== Kcnab3 Voltage-gated potassium channel subunit beta-3, Mus musculus ==

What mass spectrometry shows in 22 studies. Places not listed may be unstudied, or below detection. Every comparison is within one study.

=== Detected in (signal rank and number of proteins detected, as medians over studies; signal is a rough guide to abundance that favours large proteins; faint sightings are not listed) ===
• striatum: #2300 of 7200 (2 studies, 2000 to 2700)
• brain: #3600 of 7400 (11 studies, middle half 3400 to 4200)
• midbrain: #3200 of 5100 (1 study)
• thalamus: #4500 of 8800 (1 study)
• hippocampus: #3900 of 6700 (1 study)
• cerebral cortex: #4600 of 7900 (2 studies, 3200 to 6000)

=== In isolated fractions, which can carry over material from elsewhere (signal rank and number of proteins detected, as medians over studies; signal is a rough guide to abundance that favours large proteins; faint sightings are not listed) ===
• striatum, synaptosomes: #1800 of 7800 (1 study)

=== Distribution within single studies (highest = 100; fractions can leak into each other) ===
• brain 100, liver 32, kidney 26
• dorsal spinal cord 100, dorsal root ganglion 12

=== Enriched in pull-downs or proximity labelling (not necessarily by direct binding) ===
• poly-dG pull-down vs poly-dA pull-down — biotin-poly-dG (15-mer) pull-downs from brain lysate of 16-week-old C57BL/6J mice vs biotin-poly-dA (15-mer) pull-downs from brain lysate of 16-week-old C57BL/6J mice — quantified only in poly-dG (n=2)
• PSD95 turboID vs cytosolic turboID — streptavidin pull-downs of biotinylated proteins from mouse cortical neurons — 2.4-fold (n=2)
• PSD95 intrabody-TurboID vs control TurboID, wild-type mice, 1 month — biotinylated proteins captured from hippocampal CA1 pyramidal neurons of mice — quantified only in WT 1m PSD95 (n=4)
• PSD95 intrabody-TurboID vs control TurboID, AppNL-G-F mice, 1 month — biotinylated proteins captured from hippocampal CA1 pyramidal neurons of mice — quantified only in APP 1m PSD95 (n=4)
• PSD95 intrabody-TurboID vs control TurboID, AppNL-G-F mice, 6 months — biotinylated proteins captured from hippocampal CA1 pyramidal neurons of mice — quantified only in APP 6m PSD95 (n=4)
• PSD95 intrabody-TurboID vs control TurboID — biotinylated proteins captured from hippocampal CA1 pyramidal neurons of mice — quantified only in PSD95-TurboID (n=4)
• PSD-targeted TurboID vs cytoplasmic TurboID — streptavidin pull-downs from somatosensory cortex of Tlx3-Cre mice (layer 5 IT neurons) — 10-fold (n=3)
• PSD-targeted TurboID vs no TurboID — streptavidin pull-downs from somatosensory cortex of Sim1-Cre mice (layer 5 PT neurons) — 10-fold (n=2)
• PSD-targeted TurboID vs cytoplasmic TurboID — streptavidin pull-downs from somatosensory cortex of Sim1-Cre mice (layer 5 PT neurons) — 2.6-fold (n=3)

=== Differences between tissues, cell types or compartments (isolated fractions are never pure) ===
• dorsal spinal cord vs dorsal root ganglia — Mus musculus — 6.9-fold higher (n=6)
• kidney vs brain — Mus musculus — 3.9-fold lower (n=2)
• liver vs brain — Mus musculus — 3.2-fold lower (n=2)